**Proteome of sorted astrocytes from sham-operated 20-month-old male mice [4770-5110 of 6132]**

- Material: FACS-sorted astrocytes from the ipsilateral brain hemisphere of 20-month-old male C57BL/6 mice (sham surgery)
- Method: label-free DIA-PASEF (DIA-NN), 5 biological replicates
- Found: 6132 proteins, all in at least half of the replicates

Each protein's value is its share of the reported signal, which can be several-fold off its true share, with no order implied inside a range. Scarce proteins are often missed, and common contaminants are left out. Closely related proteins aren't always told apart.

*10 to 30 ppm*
- Aar2, Protein AAR2 homolog
- Aarsd1, Alanyl-tRNA editing protein Aarsd1
- Aatf, Protein AATF
- Abca5, Cholesterol transporter ABCA5
- Abcg2, Broad substrate specificity ATP-binding cassette transporter ABCG2
- Abhd14a, Protein ABHD14A
- Abi2, Abl interactor 2
- Aff4, AF4/FMR2 family member 4
- Aifm2, Ferroptosis suppressor protein 1
- Akirin2, Akirin-2
- Aldh3b1, Aldehyde dehydrogenase family 3 member B1
- Alg11, GDP-Man:Man(3)GlcNAc(2)-PP-Dol alpha-1,2-mannosyltransferase
- Ankrd13a, Ankyrin repeat domain-containing protein 13A
- Anln, Anillin
- Aox3, Aldehyde oxidase 3
- Ap1s2, AP-1 complex subunit sigma-2
- Apba1, Amyloid-beta A4 precursor protein-binding family A member 1
- Apoc1, Apolipoprotein C-I
- Arhgap18, Rho GTPase-activating protein 18
- Arhgef18, Rho guanine nucleotide exchange factor 18
- Arhgef26, Rho guanine nucleotide exchange factor 26
- Arih2, E3 ubiquitin-protein ligase ARIH2
- Arl6, ADP-ribosylation factor-like protein 6
- Asap2, Arf-GAP with SH3 domain, ANK repeat and PH domain-containing protein 2
- Asb6, Ankyrin repeat and SOCS box protein 6
- Astn1, Astrotactin-1
- Atp13a5, Probable cation-transporting ATPase 13A5
- Aven, Cell death regulator Aven
- B3galt5, Beta-1,3-galactosyltransferase 5
- Babam2, BRISC and BRCA1-A complex member 2
- Banp, Protein BANP
- Bbs4, BBSome complex member BBS4
- Bcar3, Breast cancer anti-estrogen resistance protein 3 homolog
- Bcl10, B-cell lymphoma/leukemia 10
- Bin1, Myc box-dependent-interacting protein 1
- Bop1, Ribosome biogenesis protein BOP1
- Brap, BRCA1-associated protein
- Brd1, Bromodomain-containing protein 1
- Btaf1, B-TFIID TATA-box binding protein associated factor 1
- Btbd1, BTB/POZ domain-containing protein 1
- Bud31, Protein BUD31 homolog
- C1galt1, Glycoprotein-N-acetylgalactosamine 3-beta-galactosyltransferase 1
- Ca14, Carbonic anhydrase 14
- Camk1d, Calcium/calmodulin-dependent protein kinase type 1D
- Cars2, Probable cysteine--tRNA ligase, mitochondrial
- Ccdc12, Coiled-coil domain-containing protein 12
- Ccdc134, Coiled-coil domain-containing protein 134
- Ccdc85a, Coiled-coil domain-containing protein 85A
- Ccdc85c, Coiled-coil domain-containing protein 85C
- Ccdc88c, Protein Daple
- Ccny, Cyclin-Y
- Ccser2, Serine-rich coiled-coil domain-containing protein 2
- Cd2ap, CD2-associated protein
- Cdk17, Cyclin-dependent kinase 17
- Cdk9, Cyclin-dependent kinase 9
- Cetn4, Centrin-4
- Cfap251, Cilia- and flagella-associated protein 251
- Chkb, Choline/ethanolamine kinase
- Clp1, Polyribonucleotide 5'-hydroxyl-kinase Clp1
- Cnot4, CCR4-NOT transcription complex subunit 4
- Cog2, Conserved oligomeric Golgi complex subunit 2
- Cog4, Conserved oligomeric Golgi complex subunit 4
- Cog7, Conserved oligomeric Golgi complex subunit 7
- Commd5, COMM domain-containing protein 5
- Cox15, Heme A synthase COX15
- Cpm, Carboxypeptidase M
- Crygn, Gamma-crystallin N
- Csnk1e, Casein kinase I isoform epsilon
- Ctps2, CTP synthase 2
- Cxxc1, CXXC-type zinc finger protein 1
- Cyb5r2, NADH-cytochrome b5 reductase 2
- Cyp2a12, Cytochrome P450 2A12
- Cyp2e1, Cytochrome P450 2E1
- D3Ertd751e, UPF0462 protein C4orf33 homolog
- Dach1, Dachshund homolog 1
- Dclk2, Serine/threonine-protein kinase DCLK2
- Dcun1d2, DCN1-like protein 2
- Dcun1d5, DCN1-like protein 5
- Ddx50, ATP-dependent RNA helicase DDX50
- Ddx56, Probable ATP-dependent RNA helicase DDX56
- Dennd2c, DENN domain-containing protein 2C
- Dffa, DNA fragmentation factor subunit alpha
- Dgcr8, Microprocessor complex subunit DGCR8
- Dgkb, Diacylglycerol kinase beta
- Dhx29, ATP-dependent RNA helicase DHX29
- Dhx30, ATP-dependent RNA helicase DHX30
- Dimt1, Dimethyladenosine transferase
- Dlg2, Disks large homolog 2
- Dlg5, Disks large homolog 5
- Dmwd, Dystrophia myotonica WD repeat-containing protein
- Dnajc13, DnaJ heat shock protein family (Hsp40) member C13
- Dnase2, Deoxyribonuclease-2-alpha
- Dok7, Protein Dok-7
- Dpp9, Dipeptidyl peptidase 9
- Dvl3, Segment polarity protein dishevelled homolog DVL-3
- E2f4, Transcription factor E2F4
- Eef1akmt1, EEF1A lysine methyltransferase 1
- Eefsec, Selenocysteine-specific elongation factor
- Efcab14, EF-hand calcium-binding domain-containing protein 14
- Efnb3, Ephrin-B3
- Ehmt1, Histone-lysine N-methyltransferase EHMT1
- Eif2ak2, Interferon-induced, double-stranded RNA-activated protein kinase
- Eif2b1, Translation initiation factor eIF2B subunit alpha
- Eml3, Echinoderm microtubule-associated protein-like 3
- Engase, Cytosolic endo-beta-N-acetylglucosaminidase
- Epm2a, Laforin
- Exoc1, Exocyst complex component 1
- Exog, Nuclease EXOG, mitochondrial
- F11r, Junctional adhesion molecule A
- Fam107b, Protein FAM107B
- Fam50a, Protein FAM50A
- Fcho2, F-BAR domain only protein 2
- Fchsd2, F-BAR and double SH3 domains protein 2
- Fga, Fibrinogen alpha chain
- Flii, Protein flightless-1 homolog
- Fnbp1l, Formin-binding protein 1-like
- Ftsj3, pre-rRNA 2'-O-ribose RNA methyltransferase FTSJ3
- Fuca2, Plasma alpha-L-fucosidase
- Fut11, GDP-fucose protein O-fucosyltransferase 4
- Gabpb1, GA-binding protein subunit beta-1
- Galnt7, N-acetylgalactosaminyltransferase 7
- Gatb, Glutamyl-tRNA(Gln) amidotransferase subunit B, mitochondrial
- Gba2, Non-lysosomal glucosylceramidase
- Gga3, ADP-ribosylation factor-binding protein GGA3
- Ggt5, Glutathione hydrolase 5 proenzyme
- Gna12, Guanine nucleotide-binding protein subunit alpha-12
- Gnaz, Guanine nucleotide-binding protein G(z) subunit alpha
- Golga1, Golgin subfamily A member 1
- Gon4l, GON-4-like protein
- Gpatch11, G patch domain-containing protein 11
- Gtf2h5, General transcription factor IIH subunit 5
- Haus7, HAUS augmin-like complex subunit 7
- Hax1, HCLS1-associated protein X-1
- Hmbs, Porphobilinogen deaminase
- Htatip2, Protein HTATIP2
- Ids, Iduronate 2-sulfatase
- Ift88, Intraflagellar transport protein 88 homolog
- Igsf8, Immunoglobulin superfamily member 8
- Igtp, Immunity-related GTPase family M protein 3
- Ilvbl, 2-hydroxyacyl-CoA lyase 2
- Ino80c, INO80 complex subunit C
- Ints11, Integrator complex subunit 11
- Iqgap2, Ras GTPase-activating-like protein IQGAP2
- Itch, E3 ubiquitin-protein ligase Itchy
- Jmjd1c, Probable JmjC domain-containing histone demethylation protein 2C
- Kansl2, KAT8 regulatory NSL complex subunit 2
- Kcnn2, Small conductance calcium-activated potassium channel protein 2
- Kdm2a, Lysine-specific demethylase 2A
- Kdm5b, Lysine-specific demethylase 5B
- Kif3a, Kinesin-like protein KIF3A
- Kifap3, Kinesin-associated protein 3
- Kmt2c, Histone-lysine N-methyltransferase 2C
- L1cam, Neural cell adhesion molecule L1
- Leng8, Leukocyte receptor cluster member 8 homolog
- Lias, Lipoyl synthase, mitochondrial
- Limd1, LIM domain-containing protein 1
- Lrp4, Low-density lipoprotein receptor-related protein 4
- Lrrc8c, Volume-regulated anion channel subunit LRRC8C
- Lrrfip1, Leucine-rich repeat flightless-interacting protein 1
- Lrsam1, E3 ubiquitin-protein ligase LRSAM1
- Lurap1, Leucine rich adaptor protein 1
- Malsu1, Mitochondrial assembly of ribosomal large subunit protein 1
- Man2a1, Alpha-mannosidase 2
- Mapda, N6-Methyl-AMP deaminase
- Mapkap1, Target of rapamycin complex 2 subunit MAPKAP1
- Max, Protein max
- Mcmbp, Mini-chromosome maintenance complex-binding protein
- Mdc1, Mediator of DNA damage checkpoint protein 1
- Mdn1, Midasin
- Med13, Mediator of RNA polymerase II transcription subunit 13
- Med16, Mediator of RNA polymerase II transcription subunit 16
- Med28, Mediator of RNA polymerase II transcription subunit 28
- Mfap3l, Microfibrillar-associated protein 3-like
- Mga, MAX gene-associated protein
- Micu1, Calcium uptake protein 1, mitochondrial
- Mphosph9, M-phase phosphoprotein 9
- Mrpl10, Large ribosomal subunit protein uL10m
- Mrpl16, Large ribosomal subunit protein uL16m
- Mrpl21, Large ribosomal subunit protein bL21m
- Mrpl30, Large ribosomal subunit protein uL30m
- Mrps15, Small ribosomal subunit protein uS15m
- Msantd4, Myb/SANT-like DNA-binding domain-containing protein 4
- Mtcl1, Microtubule cross-linking factor 1
- Mup14
- Nadk, NAD kinase
- Nat14, Probable N-acetyltransferase 14
- Ncoa3, Nuclear receptor coactivator 3
- Ndufaf6, NADH dehydrogenase (ubiquinone) complex I, assembly factor 6
- Nemp1, Nuclear envelope integral membrane protein 1
- Neu1, Sialidase-1
- Nfkb1, Nuclear factor NF-kappa-B p105 subunit
- Nfrkb, Nuclear factor related to kappa-B-binding protein
- Nkrf, NF-kappa-B-repressing factor
- Noc2l, Nucleolar complex protein 2 homolog
- Nop16, Nucleolar protein 16
- Notch1, Neurogenic locus notch homolog protein 1
- Nptx1, Neuronal pentraxin-1
- Nsmce2, E3 SUMO-protein ligase NSE2
- Nt5dc3, 5'-nucleotidase domain-containing protein 3
- Numbl, Numb-like protein
- Nvl, Nuclear valosin-containing protein-like
- Oaf, Out at first protein homolog
- Ocln, Occludin
- Pank4, 4'-phosphopantetheine phosphatase
- Parp3, Protein mono-ADP-ribosyltransferase PARP3
- Parvb, Beta-parvin
- Pdcd11, Protein RRP5 homolog
- Pdcd4, Programmed cell death protein 4
- Pdia5, Protein disulfide-isomerase A5
- Pdp1, [Pyruvate dehydrogenase [acetyl-transferring]]-phosphatase 1, mitochondrial
- Pdpk1, 3-phosphoinositide-dependent protein kinase 1
- Phkg2, Phosphorylase b kinase gamma catalytic chain, liver/testis isoform
- Pi4kb, Phosphatidylinositol 4-kinase beta
- Pigb, GPI alpha-1,2-mannosyltransferase 3
- Pla2g15, Lysosomal phospholipase A and acyltransferase
- Plch2, 1-phosphatidylinositol 4,5-bisphosphate phosphodiesterase eta-2
- Plekha5, Pleckstrin homology domain containing, family A member 5
- Plekha7, Pleckstrin homology domain-containing family A member 7
- Pnpo, Pyridoxine-5'-phosphate oxidase
- Podxl, Podocalyxin
- Poglut2, Protein O-glucosyltransferase 2
- Pold2, DNA polymerase delta subunit 2
- Pou2f1, POU domain, class 2, transcription factor 1
- Ppcdc, Phosphopantothenoylcysteine decarboxylase
- Ppfibp2, Liprin-beta-2
- Ppm1e, Protein phosphatase 1E
- Ppp2r5c, Serine/threonine-protein phosphatase 2A 56 kDa regulatory subunit gamma isoform
- Ppwd1, Peptidylprolyl isomerase domain and WD repeat-containing protein 1
- Prepl, Prolyl endopeptidase-like
- Prkab1, 5'-AMP-activated protein kinase subunit beta-1
- Prkcd, Protein kinase C delta type
- Prrx1, Paired mesoderm homeobox protein 1
- Psmb9, Proteasome subunit beta type-9
- Psmg1, Proteasome assembly chaperone 1
- Ptdss1, Phosphatidylserine synthase 1
- Ptgr1, Prostaglandin reductase 1
- Ptpn4, Tyrosine-protein phosphatase non-receptor type 4
- Ptprj, Receptor-type tyrosine-protein phosphatase eta
- Ptprm, Receptor-type tyrosine-protein phosphatase mu
- Pwp1, Periodic tryptophan protein 1 homolog
- Pwp2, Periodic tryptophan protein 2 homolog
- Pym1, Partner of Y14 and mago
- Q3TQI7, Splicing factor C9orf78 homolog
- Q80X32, UPF0461 protein C5orf24 homolog
- Rab11fip5, Rab11 family-interacting protein 5
- Rab2b, Ras-related protein Rab-2B
- Rab39b, Ras-related protein Rab-39B
- Rab3gap1, Rab3 GTPase-activating protein catalytic subunit
- Rai1, Retinoic acid-induced protein 1
- Rai14, Ankycorbin
- Rb1, Retinoblastoma-associated protein
- Rbck1, RanBP-type and C3HC4-type zinc finger-containing protein 1
- Rbm19, Probable RNA-binding protein 19
- Reep3, Receptor expression-enhancing protein 3
- Rfx1, MHC class II regulatory factor RFX1
- Rgma, Repulsive guidance molecule A
- Ric8a, Chaperone Ric-8A
- Rigi, Antiviral innate immune response receptor RIG-I
- Rnaseh2a, Ribonuclease H2 subunit A
- Rnf113a2, Ring finger protein 113A2
- Rnf25, E3 ubiquitin-protein ligase RNF25
- Rogdi, Protein rogdi homolog
- Ropn1l, Ropporin-1-like protein
- Rora, Nuclear receptor ROR-alpha
- Rpain, RPA-interacting protein
- Rpl32, Large ribosomal subunit protein eL32
- Rps6ka1, Ribosomal protein S6 kinase alpha-1
- Rps6ka2, Ribosomal protein S6 kinase alpha-2
- Rrp7a, Ribosomal RNA-processing protein 7 homolog A
- Rundc3a, RUN domain-containing protein 3A
- Rxrb, Retinoic acid receptor RXR-beta
- Sall1, Sal-like protein 1
- Sall3, Sal-like protein 3
- Scn2b, Sodium channel regulatory subunit beta-2
- Scyl1, N-terminal kinase-like protein
- Sec14l1, SEC14-like protein 1
- Serpinb13, Serpin B13
- Setd2, Histone-lysine N-methyltransferase SETD2
- Slc25a15, Mitochondrial ornithine transporter 1
- Slc25a35, Solute carrier family 25 member 35
- Slc25a42, Mitochondrial coenzyme A transporter SLC25A42
- Slc35e1, Solute carrier family 35 member E1
- Smug1, Single-strand selective monofunctional uracil DNA glycosylase
- Snrnp27, U4/U6.U5 small nuclear ribonucleoprotein 27 kDa protein
- Snx17, Sorting nexin-17
- Snx24, Sorting nexin-24
- Snx30, Sorting nexin-30
- Snx33, Sorting nexin-33
- Sos1, Son of sevenless homolog 1
- Sox13, Transcription factor SOX-13
- Sox6, Transcription factor SOX-6
- Spen, Msx2-interacting protein
- Spout1, 28S rRNA (uridine-N(3))-methyltransferase
- Srr, Serine racemase
- Strbp, Spermatid perinuclear RNA-binding protein
- Strip1, Striatin-interacting protein 1
- Sv2b, Synaptic vesicle glycoprotein 2B
- Syf2, Pre-mRNA-splicing factor SYF2
- Taf7, Transcription initiation factor TFIID subunit 7
- Tbc1d10a, TBC1 domain family member 10A
- Tbc1d23, TBC1 domain family member 23
- Ten1, CST complex subunit TEN1
- Timmdc1, Complex I assembly factor TIMMDC1, mitochondrial
- Tmem135, Transmembrane protein 135
- Tmem167a, Protein kish-A
- Tmem222, Transmembrane protein 222
- Tmem38b, Trimeric intracellular cation channel type B
- Tmtc3, Protein O-mannosyl-transferase TMTC3
- Tns2, Tensin-2
- Trim12c, Tripartite motif-containing 12C
- Trim24, Transcription intermediary factor 1-alpha
- Trim56, E3 ubiquitin-protein ligase TRIM56
- Triobp, TRIO and F-actin-binding protein
- Trip10, Cdc42-interacting protein 4
- Trmt1l, tRNA (guanine(27)-N(2))-dimethyltransferase
- Tsc2, Tuberin
- Ube2b, Ubiquitin-conjugating enzyme E2 B
- Ube2o, (E3-independent) E2 ubiquitin-conjugating enzyme UBE2O
- Ufsp2, Ufm1-specific protease 2
- Upf2, Regulator of nonsense transcripts 2
- Uqcc3, Ubiquinol-cytochrome-c reductase complex assembly factor 3
- Utp14a, U3 small nucleolar RNA-associated protein 14 homolog A
- Utp20, Small subunit processome component 20 homolog
- Vps35l, VPS35 endosomal protein-sorting factor-like
- Vps39, Vam6/Vps39-like protein
- Vsir, V-type immunoglobulin domain-containing suppressor of T-cell activation
- Vtn, Vitronectin
- Washc1, WASH complex subunit 1
- Wdr13, WD repeat-containing protein 13
- Wdr89, WD repeat-containing protein 89
- Wipf2, WAS/WASL-interacting protein family member 2
- Xpo4, Exportin-4
- Yif1b, Protein YIF1B
- Zbtb16, Zinc finger and BTB domain containing 16
- Zbtb41, Zinc finger and BTB domain-containing protein 41
- Zfp266, Zinc finger protein 266
- Zgpat, Zinc finger CCCH-type with G patch domain-containing protein
- Znf280c, Zinc finger protein 280C
- Znf609, Zinc finger protein 609
- Znf687, Zinc finger protein 687
- Zzz3, ZZ-type zinc finger-containing protein 3